26S proteasome regulatory particle non-ATPase subunit11 (OsRPN11) in Oryza sativa

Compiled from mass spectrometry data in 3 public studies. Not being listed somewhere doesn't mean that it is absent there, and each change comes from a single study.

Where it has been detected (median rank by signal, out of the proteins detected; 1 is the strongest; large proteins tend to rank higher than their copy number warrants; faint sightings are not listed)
- shoot (Oryza sativa with Rhizoctonia solani); no. 630 of 4300 (1 study)
- shoot; no. 650 of 4300 (1 study)
- leaf; no. 3300 of 8200 (2 studies, 3000 to 3600)

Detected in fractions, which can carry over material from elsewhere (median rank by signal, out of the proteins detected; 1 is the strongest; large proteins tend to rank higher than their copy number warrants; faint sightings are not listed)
- shoot, extracellular vesicles (Oryza sativa with Rhizoctonia solani); no. 730 of 3300 (1 study)
- shoot, extracellular vesicles; no. 830 of 3900 (1 study)